PI 15:0_18:1

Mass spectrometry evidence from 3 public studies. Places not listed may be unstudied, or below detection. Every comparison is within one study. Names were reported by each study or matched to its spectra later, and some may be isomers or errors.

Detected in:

  whole body (Haemonchus contortus)	1 study
  tongue (Homo sapiens)	1 study
  bone marrow-derived macrophages (Mus musculus)	1 study